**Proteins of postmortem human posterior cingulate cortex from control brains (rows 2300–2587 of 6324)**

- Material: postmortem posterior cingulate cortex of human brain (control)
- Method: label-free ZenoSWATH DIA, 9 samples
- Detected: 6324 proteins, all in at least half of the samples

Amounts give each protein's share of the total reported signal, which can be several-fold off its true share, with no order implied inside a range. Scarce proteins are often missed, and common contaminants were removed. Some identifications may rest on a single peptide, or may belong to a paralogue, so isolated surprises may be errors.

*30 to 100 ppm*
- AARSD1 – Alanyl-tRNA editing protein Aarsd1
- ABHD12 – Lysophosphatidylserine lipase ABHD12
- ABHD14B – Putative protein-lysine deacylase ABHD14B
- ACACA – Acetyl-CoA carboxylase 1
- ACSF3 – Malonate--CoA ligase ACSF3, mitochondrial
- ACTG2 – Actin, gamma-enteric smooth muscle
- ADCY2 – Adenylate cyclase type 2
- AFDN – Afadin
- AIMP1 – Aminoacyl tRNA synthase complex-interacting multifunctional protein 1
- AJM1 – Apical junction component 1 homolog
- AKT3 – RAC-gamma serine/threonine-protein kinase
- ALDH1L2 – Mitochondrial 10-formyltetrahydrofolate dehydrogenase
- ANKRD29 – Ankyrin repeat domain-containing protein 29
- AP3S1 – AP-3 complex subunit sigma-1
- APBB1 – Amyloid beta precursor protein binding family B member 1
- ARFGEF2 – Brefeldin A-inhibited guanine nucleotide-exchange protein 2
- ARHGEF9 – Rho guanine nucleotide exchange factor 9
- ASPSCR1 – Tether containing UBX domain for GLUT4
- ATL2 – Atlastin-2
- ATP4A – Potassium-transporting ATPase alpha chain 1
- ATP5MJ – ATP synthase F(0) complex subunit j, mitochondrial
- AZGP1 – Zinc-alpha-2-glycoprotein
- B4GAT1 – Beta-1,4-glucuronyltransferase 1
- BCAP29 – B-cell receptor-associated protein 29
- BCS1L – Mitochondrial chaperone BCS1
- BLTP2 – Bridge-like lipid transfer protein family member 2
- BPHL – Serine hydrolase BPHL
- BRINP1 – BMP/retinoic acid-inducible neural-specific protein 1
- C11orf54 – Ester hydrolase C11orf54
- C1QA – Complement C1q subcomponent subunit A
- C1QL3 – Complement C1q-like protein 3
- C2CD2L – Phospholipid transfer protein C2CD2L
- C8orf82 – UPF0598 protein C8orf82
- CAMSAP2 – Calmodulin-regulated spectrin-associated protein 2
- CAMSAP3 – Calmodulin-regulated spectrin-associated protein 3
- CAPN5 – Calpain-5
- CAPS – Calcyphosin
- CARM1 – Histone-arginine methyltransferase CARM1
- CDK18 – Cyclin-dependent kinase 18
- CDK5RAP3 – CDK5 regulatory subunit-associated protein 3
- CERS1 – Ceramide synthase 1
- CHMP1B – Charged multivesicular body protein 1b
- CKAP4 – Cytoskeleton-associated protein 4
- CLINT1 – Clathrin interactor 1
- CLPB – Mitochondrial disaggregase
- CLPTM1 – Putative lipid scramblase CLPTM1
- COL12A1 – Collagen alpha-1(XII) chain
- COL3A1 – Collagen alpha-1(III) chain
- COQ3 – Ubiquinone biosynthesis O-methyltransferase, mitochondrial
- COQ7 – NADPH-dependent 3-demethoxyubiquinone 3-hydroxylase, mitochondrial
- COQ8A – Atypical kinase COQ8A, mitochondrial
- COX20 – Cytochrome c oxidase assembly protein COX20, mitochondrial
- CPT1C – Palmitoyl thioesterase CPT1C
- CRNKL1 – Crooked neck-like protein 1
- CSTF3 – Cleavage stimulation factor subunit 3
- CUL4B – Cullin-4B
- CXADR – Coxsackievirus and adenovirus receptor
- CYB5R2 – NADH-cytochrome b5 reductase 2
- D2HGDH – D-2-hydroxyglutarate dehydrogenase, mitochondrial
- DCN – Decorin
- DDHD1 – Phospholipase DDHD1
- DDX42 – ATP-dependent RNA helicase DDX42
- DHX30 – ATP-dependent RNA helicase DHX30
- DIAPH1 – Protein diaphanous homolog 1
- DLGAP2 – Disks large-associated protein 2
- DMD – Dystrophin
- DOC2A – Double C2-like domain-containing protein alpha
- DOCK9 – Dedicator of cytokinesis protein 9
- DPP7 – Dipeptidyl peptidase 2
- DTYMK – Thymidylate kinase
- EARS2 – Nondiscriminating glutamyl-tRNA synthetase EARS2, mitochondrial
- ECI2 – Enoyl-CoA delta isomerase 2
- EGFR – Epidermal growth factor receptor
- EIF2S2 – Eukaryotic translation initiation factor 2 subunit 2
- EIF3H – Eukaryotic translation initiation factor 3 subunit H
- EPHA7 – Ephrin type-A receptor 7
- EPHB2 – Ephrin type-B receptor 2
- EPHX2 – Bifunctional epoxide hydrolase 2
- EPN2 – Epsin-2
- ERAP1 – Endoplasmic reticulum aminopeptidase 1
- EXOC5 – Exocyst complex component 5
- FAIM2 – Protein lifeguard 2
- FAM171A1 – Protein FAM171A1
- FAM81A – Protein FAM81A
- FBN1 – Fibrillin-1
- FHIT – Bis(5'-adenosyl)-triphosphatase
- FKBP5 – Peptidyl-prolyl cis-trans isomerase FKBP5
- FRRS1L – DOMON domain-containing protein FRRS1L
- FUBP1 – Far upstream element-binding protein 1
- FUBP3 – Far upstream element-binding protein 3
- GAK – Cyclin-G-associated kinase
- GATM – Glycine amidinotransferase, mitochondrial
- GBA2 – Non-lysosomal glucosylceramidase
- GCSH – Glycine cleavage system H protein, mitochondrial
- GET1 – Guided entry of tail-anchored proteins factor 1
- GFRA2 – GDNF family receptor alpha-2
- GIPC1 – PDZ domain-containing protein GIPC1
- GMPR2 – GMP reductase 2
- GOLGA7B – Golgin subfamily A member 7B
- GRM5 – Metabotropic glutamate receptor 5
- HEXB – Beta-hexosaminidase subunit beta
- HMGB1 – High mobility group protein B1
- HNRNPCL3/HNRNPCL1/HNRNPCL4 – Heterogeneous nuclear ribonucleoprotein C-like 3
- HNRNPF – Heterogeneous nuclear ribonucleoprotein F
- HNRNPUL1 – Heterogeneous nuclear ribonucleoprotein U-like protein 1
- HSD17B8 – (3R)-3-hydroxyacyl-CoA dehydrogenase
- HSPA13 – Heat shock 70 kDa protein 13
- HTRA2 – Serine protease HTRA2, mitochondrial
- HTT – Huntingtin
- IGHG4 – Immunoglobulin heavy constant gamma 4
- IGKV2-28/IGKV2D-28 – Immunoglobulin kappa variable 2-28
- IGSF9B – Protein turtle homolog B
- IL17RB – Interleukin-17 receptor B
- IMPDH1 – Inosine-5'-monophosphate dehydrogenase 1
- INF2 – Inverted formin-2
- IPO9 – Importin-9
- IQGAP1 – Ras GTPase-activating-like protein IQGAP1
- ISCU – Iron-sulfur cluster assembly enzyme ISCU
- ITSN2 – Intersectin-2
- JAM2 – Junctional adhesion molecule B
- KCNC1 – Voltage-gated potassium channel KCNC1
- KCTD8 – BTB/POZ domain-containing protein KCTD8
- KDSR – 3-ketodihydrosphingosine reductase
- KHDRBS3 – KH domain-containing, RNA-binding, signal transduction-associated protein 3
- KIAA1549L – UPF0606 protein KIAA1549L
- LARS2 – Leucine--tRNA ligase, mitochondrial
- LCP1 – Plastin-2
- LETMD1 – LETM1 domain-containing protein 1
- LIMCH1 – LIM and calponin homology domains-containing protein 1
- LIPE – Hormone-sensitive lipase
- LNPEP – Leucyl-cystinyl aminopeptidase
- LRRC7 – Leucine-rich repeat-containing protein 7
- LRRC8A – Volume-regulated anion channel subunit LRRC8A
- LRRFIP2 – Leucine-rich repeat flightless-interacting protein 2
- LSM2 – U6 snRNA-associated Sm-like protein LSm2
- M6PR – Cation-dependent mannose-6-phosphate receptor
- MAP1S – Microtubule-associated protein 1S
- MAST1 – Microtubule-associated serine/threonine-protein kinase 1
- MCEE – Methylmalonyl-CoA epimerase, mitochondrial
- MOB2 – MOB kinase activator 2
- MROH1 – Maestro heat-like repeat-containing protein family member 1
- MSI2 – RNA-binding protein Musashi homolog 2
- MT-CO3 – Cytochrome c oxidase subunit 3
- MT-ND6 – NADH-ubiquinone oxidoreductase chain 6
- MT3 – Metallothionein-3
- MTDH – Protein LYRIC
- MTHFD2 – Bifunctional methylenetetrahydrofolate dehydrogenase/cyclohydrolase, mitochondrial
- MTMR12 – Myotubularin-related protein 12
- MTX3 – Metaxin-3
- MYL6 – Myosin light polypeptide 6
- NAE1 – NEDD8-activating enzyme E1 regulatory subunit
- NAT8L – N-acetylaspartate synthetase
- NCK2 – Cytoplasmic protein NCK2
- NDUFA2 – NADH dehydrogenase [ubiquinone] 1 alpha subcomplex subunit 2
- NDUFA7 – NADH dehydrogenase [ubiquinone] 1 alpha subcomplex subunit 7
- NDUFAF3 – NADH dehydrogenase [ubiquinone] 1 alpha subcomplex assembly factor 3
- NDUFB9 – NADH dehydrogenase [ubiquinone] 1 beta subcomplex subunit 9
- NF1 – Neurofibromin
- NKPD1 – NTPase KAP family P-loop domain-containing protein 1
- NLN – Neurolysin, mitochondrial
- NME3 – Nucleoside diphosphate kinase 3
- NRBP1 – Nuclear receptor-binding protein
- NRBP2 – Nuclear receptor-binding protein 2
- NTPCR – Cancer-related nucleoside-triphosphatase
- NUDT14 – Uridine diphosphate glucose pyrophosphatase NUDT14
- NUDT2 – Bis(5'-nucleosyl)-tetraphosphatase [asymmetrical]
- NUMB – Protein numb homolog
- OSBPL8 – Oxysterol-binding protein-related protein 8
- P2RX7 – P2X purinoceptor 7
- PABPC4 – Polyadenylate-binding protein 4
- PARVA – Alpha-parvin
- PCDHA8 – Protocadherin alpha-8
- PCSK1 – Neuroendocrine convertase 1
- PDCD10 – Programmed cell death protein 10
- PEX5 – Peroxisomal targeting signal 1 receptor
- PFDN5 – Prefoldin subunit 5
- PHAF1 – Phagosome assembly factor 1
- PIR – Pirin
- PITPNC1 – Cytoplasmic phosphatidylinositol transfer protein 1
- PITPNM1 – Membrane-associated phosphatidylinositol transfer protein 1
- PLAA – Phospholipase A-2-activating protein
- PLCL2 – Inactive phospholipase C-like protein 2
- PMM1 – Phosphomannomutase 1
- PNPLA8 – Calcium-independent phospholipase A2-gamma
- PODXL – Podocalyxin
- PORCN – Protein-serine O-palmitoleoyltransferase porcupine
- PPCS – Phosphopantothenate--cysteine ligase
- PPOX – Protoporphyrinogen oxidase
- PPP2R5B – Serine/threonine-protein phosphatase 2A 56 kDa regulatory subunit beta isoform
- PPP6C – Serine/threonine-protein phosphatase 6 catalytic subunit
- PPP6R2 – Serine/threonine-protein phosphatase 6 regulatory subunit 2
- PRELP – Prolargin
- PRKCD – Protein kinase C delta type
- PRODH – Proline dehydrogenase 1, mitochondrial
- PRXL2B – Prostamide/prostaglandin F synthase
- PSME2 – Proteasome activator complex subunit 2
- PTBP1 – Polypyrimidine tract-binding protein 1
- PTK2 – Focal adhesion kinase 1
- PTP4A1 – Protein tyrosine phosphatase type IVA 1
- PTPN5 – Tyrosine-protein phosphatase non-receptor type 5
- PTPRE – Receptor-type tyrosine-protein phosphatase epsilon
- PTPRF – Receptor-type tyrosine-protein phosphatase F
- PTPRN – Receptor-type tyrosine-protein phosphatase-like N
- PUF60 – Poly(U)-binding-splicing factor PUF60
- QNG1 – Queuosine 5'-phosphate N-glycosylase/hydrolase
- RAB12 – Ras-related protein Rab-12
- RABGGTB – Geranylgeranyl transferase type-2 subunit beta
- RALBP1 – RalA-binding protein 1
- RBBP9 – Serine hydrolase RBBP9
- RBFOX3 – RNA binding protein fox-1 homolog 3
- RBM14 – RNA-binding protein 14
- RDH13 – Retinol dehydrogenase 13
- RDH14 – Retinol dehydrogenase 14
- RGS17 – Regulator of G-protein signaling 17
- RPL35A – Large ribosomal subunit protein eL33
- RPS17 – Small ribosomal subunit protein eS17
- RPS23 – Small ribosomal subunit protein uS12
- RPS6KA3 – Ribosomal protein S6 kinase alpha-3
- RUNDC3A – RUN domain-containing protein 3A
- S1PR1 – Sphingosine 1-phosphate receptor 1
- SCAMP3 – Secretory carrier-associated membrane protein 3
- SCN1B – Sodium channel regulatory subunit beta-1
- SCN4B – Sodium channel regulatory subunit beta-4
- SCO2 – Protein SCO2 homolog, mitochondrial
- SCRIB – Protein scribble homolog
- SEC24C – Protein transport protein Sec24C
- SEPTIN10 – Septin-10
- SERPINB9 – Serpin B9
- SERPING1 – Plasma protease C1 inhibitor
- SH2B1 – SH2B adapter protein 1
- SHISA7 – Protein shisa-7
- SIPA1L1 – Signal-induced proliferation-associated 1-like protein 1
- SLC16A2 – Monocarboxylate transporter 8
- SLC25A10 – Mitochondrial dicarboxylate carrier
- SLC30A1 – Proton-coupled zinc antiporter SLC30A1
- SMURF1 – E3 ubiquitin-protein ligase SMURF1
- SNRPD1 – Small nuclear ribonucleoprotein Sm D1
- SNX1 – Sorting nexin-1
- SNX9 – Sorting nexin-9
- SOD3 – Extracellular superoxide dismutase [Cu-Zn]
- SPART – Spartin
- SPATA20 – Spermatogenesis-associated protein 20
- SPG7 – Mitochondrial inner membrane m-AAA protease component paraplegin
- SRPK2 – SRSF protein kinase 2
- SRR – Serine racemase
- SSR4 – Translocon-associated protein subunit delta
- STAT1 – Signal transducer and activator of transcription 1-alpha/beta
- STIM1 – Stromal interaction molecule 1
- STT3A – Dolichyl-diphosphooligosaccharide--protein glycosyltransferase subunit STT3A
- SUCLG2 – Succinate--CoA ligase [GDP-forming] subunit beta, mitochondrial
- SURF4 – Surfeit locus protein 4
- SYNJ2BP – Synaptojanin-2-binding protein
- TAC1 – Protachykinin-1
- TBC1D15 – TBC1 domain family member 15
- TBCC – Tubulin-specific chaperone C
- TCP11L1 – T-complex protein 11-like protein 1
- TFRC – Transferrin receptor protein 1
- TIMM22 – Mitochondrial import inner membrane translocase subunit Tim22
- TMEM167A – Protein kish-A
- TMEM263 – Transmembrane protein 263
- TMEM35A – Novel acetylcholine receptor chaperone
- TMEM43 – Transmembrane protein 43
- TMEM9B – Transmembrane protein 9B
- TMPO – Lamina-associated polypeptide 2, isoform alpha
- TNIK – TRAF2 and NCK-interacting protein kinase
- TNPO2 – Transportin-2
- TNS3 – Tensin-3
- TOMM40 – Mitochondrial import receptor subunit TOM40 homolog
- TOR1AIP1 – Torsin-1A-interacting protein 1
- TRAPPC10 – Trafficking protein particle complex subunit 10
- TRAPPC9 – Trafficking protein particle complex subunit 9
- TRIQK – Triple QxxK/R motif-containing protein
- TTYH3 – Protein tweety homolog 3
- TXNDC5 – Thioredoxin domain-containing protein 5
- TXNDC9 – Thioredoxin domain-containing protein 9
- UBA2 – SUMO-activating enzyme subunit 2
- UBE2D1/UBE2D4 – Ubiquitin-conjugating enzyme E2 D1
- UBE3A – Ubiquitin-protein ligase E3A
- USP11 – Ubiquitin carboxyl-terminal hydrolase 11
- VASP – Vasodilator-stimulated phosphoprotein
- VPS13A – Intermembrane lipid transfer protein VPS13A
- VPS18 – Vacuolar protein sorting-associated protein 18 homolog
- VPS25 – Vacuolar protein-sorting-associated protein 25
- VPS33A – Vacuolar protein sorting-associated protein 33A
- VPS36 – Vacuolar protein-sorting-associated protein 36
- VPS4B – Vacuolar protein sorting-associated protein 4B
- WDR18 – WD repeat-containing protein 18
- WFS1 – Wolframin